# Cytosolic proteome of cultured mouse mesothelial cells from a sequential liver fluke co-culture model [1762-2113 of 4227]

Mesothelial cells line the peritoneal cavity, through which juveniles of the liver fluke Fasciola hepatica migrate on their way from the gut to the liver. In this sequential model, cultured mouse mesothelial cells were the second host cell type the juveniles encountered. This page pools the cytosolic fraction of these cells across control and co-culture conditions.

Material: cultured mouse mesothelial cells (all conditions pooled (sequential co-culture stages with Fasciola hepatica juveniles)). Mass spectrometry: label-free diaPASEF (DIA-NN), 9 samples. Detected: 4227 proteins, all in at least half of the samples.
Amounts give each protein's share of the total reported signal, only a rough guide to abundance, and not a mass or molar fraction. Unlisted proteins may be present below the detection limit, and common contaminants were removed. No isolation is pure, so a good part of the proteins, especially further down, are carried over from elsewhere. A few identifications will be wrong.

Rank	Symbol	Abundance (ppm)	Found in	Annotated in
1762	Cav1	63	9/9	Golgi and cell membrane
1763	Maea	63	9/9	cytoplasm and nucleus
1764	Utp15	63	9/9	nucleus and nucleolus
1765	Ces1f	63	9/9	lipid droplet and cytoplasm
1766	Rprd1b	63	9/9	nucleus
1767	Rab4a	63	9/9	membrane and cytoplasm
1768	Pold2	63	9/9	nucleus
1769	Zc3h15	63	9/9	cytoplasm and nucleus
1770	Mettl13	63	9/9	cytoplasm and nucleus
1771	Cc2d1b	62	9/9	nucleus
1772	Trappc4	62	9/9	postsynaptic cell membrane and Golgi
1773	Akap11	62	7/9	
1774	Myo5a	62	9/9	
1775	Pacs1	62	9/9	Golgi
1776	Ubr7	62	9/9	
1777	Zcchc3	62	9/9	cytoplasm
1778	Rpp30	62	9/9	nucleus and nucleolus
1779	Nol11	62	9/9	nucleus and nucleolus
1780	Rlig1	62	9/9	
1781	Sbno1	62	9/9	nucleus
1782	Srsf4	62	9/9	nucleus
1783	Rps6kb1	62	9/9	cytoplasm and synapse
1784	Arhgef12	62	9/9	cytoplasm and membrane
1785	Pold3	62	9/9	cytoplasm and nucleus
1786	Atp1a1	62	9/9	cell membrane and basolateral cell membrane
1787	Atg7	61	9/9	cytoplasm and preautophagosomal structure
1788	Sf3b6	61	9/9	nucleus
1789	Dnttip2	61	8/9	nucleus and nucleolus
1790	Tom1	61	9/9	cytoplasm and endosome membrane
1791	Gnb2	61	9/9	cytoplasm and perinuclear region
1792	Rsl1d1	61	9/9	nucleus and nucleolus
1793	Hpcal1	61	9/9	membrane
1794	Crip1	61	9/9	
1795	Nup54	61	9/9	nucleus and nuclear pore complex
1796	Prkar2a	61	9/9	cytoplasm and cell membrane
1797	Ces1a	61	9/9	
1798	Eya3	61	9/9	cytoplasm and nucleus
1799	Rabgap1	61	9/9	cytoplasm and cytosol
1800	Hnrnpdl	61	9/9	nucleus and cytoplasm
1801	Gns	61	9/9	lysosome
1802	Hspb8	61	9/9	cytoplasm and nucleus
1803	Prpf38b	61	9/9	nucleus
1804	Ca3	61	9/9	cytoplasm
1805	Sorbs3	61	9/9	cell junction and focal adhesion
1806	Ppil3	60	9/9	
1807	Ryr3	60	8/9	sarcoplasmic reticulum membrane
1808	Gga1	60	9/9	Golgi and endosome membrane
1809	Anapc5	60	9/9	nucleus and cytoplasm
1810	Stambp	60	9/9	nucleus and membrane
1811	Naa35	60	9/9	cytoplasm
1812	Acbd3	60	9/9	Golgi and mitochondrion
1813	Slc4a1ap	60	9/9	
1814	Cand2	60	9/9	nucleus
1815	Psip1	60	9/9	nucleus
1816	Nelfcd	60	9/9	nucleus
1817	Sh3glb1	60	9/9	cytoplasm and Golgi
1818	Gmppb	60	9/9	cytoplasm
1819	Nek9	60	9/9	cytoplasm and nucleus
1820	Scpep1	60	9/9	secreted
1821	Tgm2	60	9/9	cytoplasm and cytosol
1822	Fhl3	60	9/9	nucleus and cytoplasm
1823	Chmp2a	59	9/9	late endosome membrane and cytoplasm
1824	Nelfb	59	9/9	nucleus
1825	Tut7	59	9/9	cytoplasm
1826	Wasf2	59	9/9	cytoplasm and cytoskeleton
1827	Elavl2	59	9/9	
1828	Casp1	59	9/9	cytoplasm and cell membrane
1829	Rabl6	59	9/9	nucleus and cytoplasm
1830	Strn	59	9/9	cytoplasm and membrane
1831	Snx18	59	9/9	endomembrane system and endosome membrane
1832	Bcar1	59	9/9	cell junction and focal adhesion
1833	Cwf19l1	59	9/9	
1834	Vps16	59	9/9	late endosome membrane and lysosome
1835	Scyl1	59	9/9	cytoplasm and cytoskeleton
1836	Btrc/Fbxw11	59	9/9	cytoplasm and nucleus
1837	Pde12	59	9/9	mitochondrion
1838	Ptgr2	59	9/9	cytoplasm
1839	Colgalt1	59	9/9	endoplasmic reticulum
1840	Pygl	59	9/9	cytoplasm and cytosol
1841	Hgh1	59	9/9	
1842	DSCC1	59	9/9	nucleus
1843	Kyat1	59	9/9	cytoplasm and cytosol
1844	Ubap2	59	9/9	nucleus and chromosome
1845	Tubgcp2	58	9/9	cytoplasm and cytoskeleton
1846	Galk2	58	7/9	
1847	Ilf2	58	9/9	nucleus and nucleolus
1848	Psme3ip1	58	9/9	nucleus
1849	Wrnip1	58	9/9	nucleus and cytoplasm
1850	Lypla1	58	8/9	cytoplasm and cell membrane
1851	Exoc4	58	9/9	midbody and midbody ring
1852	Zc3h18	58	9/9	nucleus
1853	Arfip1	58	9/9	Golgi
1854	Wdhd1	58	9/9	nucleus and nucleoplasm
1855	Ovca2	58	9/9	
1856	Ago2	58	9/9	cytoplasm and p-body
1857	Eif2b2	58	9/9	cytoplasm and cytosol
1858	Aqr	58	9/9	nucleus and nucleoplasm
1859	Mcrip1	58	9/9	nucleus and cytoplasm
1860	Zranb2	58	9/9	nucleus
1861	Stau1	58	9/9	cytoplasm and rough endoplasmic reticulum
1862	Itga3	58	9/9	cell membrane and cell projection
1863	Eif1/Eif1b	58	9/9	cytoplasm
1864	Nob1	58	9/9	nucleus
1865	Znf148	58	6/9	nucleus
1866	Ddx27	58	9/9	nucleus and nucleolus
1867	Cip2a	58	9/9	cytoplasm and chromosome
1868	Katnb1	58	9/9	cytoplasm and cytoskeleton
1869	Cnot9	58	9/9	nucleus and cytoplasm
1870	Smndc1	58	9/9	nucleus and cajal body
1871	Trappc5	58	9/9	Golgi and endoplasmic reticulum
1872	Nup98	58	9/9	nucleus and nuclear pore complex
1873	Cdc26	58	9/9	nucleus
1874	Vps18	57	9/9	late endosome membrane and lysosome
1875	Eny2	57	9/9	nucleus and nucleoplasm
1876	Ppp3cb	57	9/9	cytoplasm
1877	Chd1	57	9/9	nucleus and cytoplasm
1878	Las1l	57	9/9	nucleus and nucleolus
1879	Lmo7	57	9/9	
1880	Ube2e1	57	9/9	nucleus
1881	Ptar1	57	9/9	
1882	Rai14	57	9/9	cytoplasm and cytoskeleton
1883	Gaa	57	9/9	lysosome
1884	Dock1	57	9/9	cytoplasm and membrane
1885	Tpp1	57	9/9	lysosome and melanosome
1886	Lman2	57	9/9	Golgi
1887	Rcn1	57	9/9	endoplasmic reticulum
1888	Prrc2a	57	9/9	cytoplasm and nucleus
1889	Serpinb1a	57	9/9	secreted and cytoplasm
1890	Pomp	56	9/9	cytoplasm and cytosol
1891	Exosc9	56	9/9	cytoplasm and nucleus
1892	Hdac2	56	9/9	nucleus and cytoplasm
1893	Ppip5k2	56	9/9	cytoplasm and cytosol
1894	Ubr5	56	9/9	nucleus and cytoplasm
1895	Atg3	56	9/9	cytoplasm
1896	Gnpnat1	56	9/9	Golgi and endosome membrane
1897	Polr2a	56	9/9	nucleus and cytoplasm
1898	Clasp2	56	9/9	cytoplasm and cytoskeleton
1899	Tufm	56	9/9	mitochondrion
1900	Echdc1	56	9/9	cytoplasm and cytosol
1901	Abcf3	56	9/9	
1902	Safb	56	9/9	nucleus
1903	Vps28	56	9/9	cell membrane and late endosome membrane
1904	Sptb/Sptbn1	56	9/9	cytoplasm and cytoskeleton
1905	Ahsa2	56	9/9	
1906	Cpsf1	56	9/9	nucleus and nucleoplasm
1907	Gng12	56	9/9	cell membrane
1908	Afdn	56	9/9	cell junction and adherens junction
1909	Tst	56	9/9	mitochondrion
1910	Cops7b	55	9/9	cytoplasm and nucleus
1911	Ppp4r3a	55	9/9	cytoplasm and cytoskeleton
1912	Dtd2	55	9/9	cytoplasm
1913	Polr1e	55	9/9	nucleus and nucleolus
1914	Rnf214	55	9/9	
1915	Rwdd4	55	9/9	
1916	Ppfibp1	55	9/9	cytoplasm and cell cortex
1917	Ranbp9	55	9/9	cytoplasm and cell membrane
1918	Supt4h1a/Supt4h1b	55	9/9	nucleus
1919	Ehd1	55	9/9	recycling endosome membrane and early endosome membrane
1920	Rabgef1	55	9/9	cytoplasm and early endosome
1921	Sh3glb2	55	9/9	cytoplasm
1922	Pls1	55	9/9	cytoplasm and cell projection
1923	Tra2b	55	9/9	nucleus
1924	Sbf1	55	9/9	cytoplasm and perinuclear region
1925	Ccar1	55	9/9	cytoplasm and perinuclear region
1926	Lactb2	55	9/9	mitochondrion
1927	Mrfap1	55	9/9	nucleus and cytoplasm
1928	Ces2g	55	9/9	
1929	Deptor	55	9/9	lysosome
1930	Asap1	55	9/9	cytoplasm and membrane
1931	Ptpn23	55	9/9	nucleus and cytoplasm
1932	Rbm10	54	9/9	nucleus
1933	Usp28	54	9/9	nucleus and nucleoplasm
1934	Msh6	54	9/9	nucleus and chromosome
1935	Crbn	54	9/9	cytoplasm and nucleus
1936	Luc7l3	54	9/9	nucleus
1937	Tnks1bp1	54	9/9	nucleus and cytoplasm
1938	Rpe	54	9/9	
1939	Pelo	54	9/9	cytoplasm
1940	Ccdc9	54	9/9	
1941	Znf207	54	9/9	nucleus and chromosome
1942	Triobp	54	9/9	nucleus and cytoplasm
1943	Ecd	54	9/9	cytoplasm and nucleus
1944	Prc1	54	9/9	nucleus and cytoplasm
1945	Eps15l1	54	9/9	cell membrane and nucleus
1946	Tbc1d17	54	9/9	cytoplasmic vesicle and autophagosome
1947	Lsg1	54	9/9	cytoplasm and endoplasmic reticulum
1948	Cyb5r3	54	8/9	endoplasmic reticulum and mitochondrion
1949	Krr1	54	9/9	nucleus and nucleolus
1950	Rfc2	53	9/9	nucleus
1951	Ptpn2	53	9/9	endoplasmic reticulum and nucleus
1952	Slbp	53	9/9	cytoplasm and nucleus
1953	RO60	53	9/9	cytoplasm
1954	Oxct1	53	9/9	mitochondrion
1955	Anln	53	9/9	nucleus and cytoplasm
1956	Gbe1	53	9/9	
1957	Kntc1	53	9/9	cytoplasm and nucleus
1958	Tkfc	53	9/9	
1959	Tmsb4x	53	9/9	cytoplasm and cytoskeleton
1960	Mfap1a/Mfap1b	53	9/9	nucleus
1961	Syap1	53	9/9	cytoplasm and perinuclear region
1962	Rbm14	53	9/9	nucleus and nucleolus
1963	Rbmx2	53	9/9	nucleus
1964	Arhgef2	53	9/9	cytoplasm and cytoskeleton
1965	Tbc1d13	53	9/9	membrane and cytoplasm
1966	Hdac1	53	9/9	nucleus
1967	Mta2	53	9/9	nucleus
1968	Sdf2l1	53	9/9	endoplasmic reticulum
1969	Tecpr1	52	9/9	cytoplasmic vesicle and autophagosome membrane
1970	Nfkb1	52	9/9	cytoplasm and nucleus
1971	Nip7	52	9/9	nucleus and nucleolus
1972	Dpcd	52	9/9	
1973	Dnajc9	52	9/9	nucleus and cytoplasm
1974	Usp40	52	9/9	
1975	Nup153	52	9/9	nucleus and nuclear pore complex
1976	Osgep	52	9/9	cytoplasm and nucleus
1977	Tcea1	52	9/9	nucleus
1978	Smyd5	52	9/9	cytoplasm
1979	Braf	52	9/9	nucleus and cytoplasm
1980	Ap2a2	52	9/9	cell membrane and membrane
1981	Washc3	52	9/9	early endosome
1982	Bin1	52	9/9	nucleus and cytoplasm
1983	Thada	52	9/9	
1984	Nup37	52	9/9	chromosome and centromere
1985	Edc3	52	9/9	cytoplasm and p-body
1986	Zng1	52	9/9	nucleus
1987	Nop14	52	9/9	nucleus and nucleolus
1988	Gpkow	52	9/9	nucleus
1989	Cep170	52	9/9	cytoplasm and cytoskeleton
1990	Ppwd1	52	9/9	nucleus
1991	Cbr1b	52	9/9	
1992	Phax	52	9/9	nucleus and nucleoplasm
1993	Polr2f	51	9/9	nucleus and nucleolus
1994	Svil	51	9/9	cell membrane and cytoplasm
1995	Polr2c	51	9/9	nucleus
1996	Rab3gap1	51	9/9	cytoplasm and endoplasmic reticulum
1997	Kifbp	51	9/9	cytoplasm and cytoskeleton
1998	Ik	51	9/9	nucleus and nucleoplasm
1999	Gne	51	9/9	cytoplasm and cytosol
2000	Spg21	51	9/9	cytoplasm
2001	Mapre3	51	9/9	cytoplasm and cytoskeleton
2002	Fam114a1	51	9/9	cytoplasm
2003	Arhgef28	51	9/9	cytoplasm and cell membrane
2004	Ppp4r2	51	9/9	cytoplasm and cytoskeleton
2005	Gopc	51	9/9	cytoplasm and Golgi
2006	Prkab1	51	9/9	
2007	Plcb3	51	9/9	cytoplasm and membrane
2008	Carmil1	51	9/9	cytoplasm and cytoskeleton
2009	Tsc22d4	51	9/9	nucleus and cytoplasm
2010	Parvb	51	9/9	cell junction and focal adhesion
2011	Qrich1	51	9/9	nucleus and cytoplasm
2012	Acot2	51	9/9	mitochondrion
2013	Zc3hav1	51	9/9	cytoplasm and nucleus
2014	Stk3	51	9/9	cytoplasm and nucleus
2015	Sf3b4	51	9/9	nucleus
2016	Nkap	51	6/9	nucleus
2017	Hdac6	51	9/9	cytoplasm and cytoskeleton
2018	Rbm17	51	9/9	nucleus
2019	Stk10	51	9/9	cell membrane
2020	Pum2	51	9/9	cytoplasm and cytoplasmic granule
2021	Rrs1	51	8/9	nucleus and nucleolus
2022	Ogt	51	9/9	cytoplasm and nucleus
2023	Fhip2a	51	9/9	
2024	Pih1d1	50	9/9	nucleus
2025	Mettl26	50	9/9	
2026	4931406C07Rik	50	9/9	
2027	Dazap1	50	9/9	cytoplasm and nucleus
2028	Polr2m	50	9/9	
2029	Exoc3	50	9/9	cytoplasm and perinuclear region
2030	Kbtbd2	50	9/9	
2031	Erc1	50	9/9	cytoplasm and cytoskeleton
2032	Pdcd2	50	9/9	nucleus
2033	Myd88	50	9/9	cytoplasm and nucleus
2034	Prdm2	50	7/9	
2035	Lacc1	50	9/9	cytoplasm and nucleus
2036	Cpsf2	50	9/9	nucleus
2037	Palld	50	9/9	cytoplasm and cytoskeleton
2038	Pex5	50	9/9	cytoplasm and cytosol
2039	Yrdc	50	9/9	cytoplasm and mitochondrion
2040	Ppil4	50	9/9	nucleus
2041	Acat1	50	9/9	mitochondrion
2042	Gm49416	50	7/9	
2043	Ybx3	50	9/9	cytoplasm and nucleus
2044	Cwc27	50	9/9	nucleus
2045	Snx8	50	9/9	early endosome membrane
2046	Agfg1	50	9/9	nucleus and cytoplasmic vesicle
2047	Myo18a	50	9/9	Golgi and cytoplasm
2048	Ttc4	50	9/9	nucleus and nucleoplasm
2049	Tbc1d8b	50	9/9	cytoplasm and cytosol
2050	Snx27	50	9/9	early endosome membrane and cytoplasm
2051	Ube2v1	50	9/9	nucleus
2052	Ripk1	49	9/9	cytoplasm and cell membrane
2053	Glb1	49	9/9	lysosome
2054	Cnot2	49	9/9	cytoplasm and nucleus
2055	Hspa1l	49	8/9	
2056	Ints11	49	9/9	nucleus and cytoplasm
2057	Prim1	49	9/9	
2058	Dcp1a	49	9/9	cytoplasm and p-body
2059	Fip1l1	49	9/9	nucleus
2060	Gm2a	49	8/9	lysosome
2061	Rbms2	49	9/9	nucleus
2062	Tars3	49	9/9	cytoplasm and nucleus
2063	Mtmr2	49	9/9	cytoplasm and early endosome membrane
2064	Nup107	49	9/9	nucleus and nuclear pore complex
2065	Wdr74	49	9/9	nucleus and nucleolus
2066	Erap1	49	9/9	endoplasmic reticulum
2067	Mvk	49	9/9	cytoplasm and peroxisome
2068	Brix1	49	9/9	nucleus and nucleolus
2069	Brk1	49	9/9	cytoplasm and cytoskeleton
2070	Lmnb2	49	7/9	nucleus
2071	Marf1	49	6/9	peroxisome
2072	Basp1	49	9/9	cell membrane and cell projection
2073	Dohh	49	9/9	
2074	Cpsf6	49	9/9	nucleus and nucleoplasm
2075	Cebpz	49	9/9	nucleus
2076	Hacl1	48	9/9	peroxisome
2077	Myl1	48	5/9	
2078	Exoc2	48	9/9	midbody and midbody ring
2079	Snw1	48	9/9	nucleus
2080	Usp8	48	9/9	cytoplasm and nucleus
2081	Gamt	48	9/9	cell projection and microvillus
2082	Xylb	48	9/9	
2083	Ascc3	48	9/9	nucleus and cytoplasm
2084	Lztfl1	48	8/9	cytoplasm
2085	Nop9	48	9/9	
2086	Ap3b2/Ap3b1	48	9/9	cytoplasmic vesicle and clathrin-coated vesicle membrane
2087	Smarca4	48	9/9	nucleus
2088	Tbce	48	9/9	cytoplasm and cytoskeleton
2089	Srgap2	48	9/9	cell membrane and cell projection
2090	Upf2	48	9/9	cytoplasm and perinuclear region
2091	Ptrhd1	48	9/9	
2092	Armc1	48	9/9	cytoplasm and mitochondrion
2093	Wdtc1	48	9/9	
2094	Fam133b	48	9/9	
2095	Ciao2b	48	9/9	nucleus and cytoplasm
2096	Dync1li2	48	9/9	cytoplasm and cytoskeleton
2097	Fam98a	48	9/9	
2098	Washc4	48	9/9	early endosome
2099	Ptpn12	48	9/9	cytoplasm and cell junction
2100	Rbbp5	48	9/9	nucleus
2101	Ddi2	48	9/9	cytoplasm and cytosol
2102	Exosc10	48	9/9	cytoplasm and nucleus
2103	Ssna1	48	9/9	nucleus and cytoplasm
2104	Tacc3	47	9/9	cytoplasm and cytoskeleton
2105	Snx7	47	9/9	early endosome membrane
2106	Cog5	47	9/9	cytoplasm and cytosol
2107	Dhx16	47	9/9	
2108	Arhgef40	47	9/9	cytoplasm
2109	Cyb5r4	47	9/9	endoplasmic reticulum
2110	Tfrc	47	9/9	cell membrane and melanosome
2111	Ddx42	47	9/9	cytoplasm and nucleus
2112	Qtrt2	47	9/9	cytoplasm and mitochondrion
2113	Grcc10	47	8/9	cytoplasm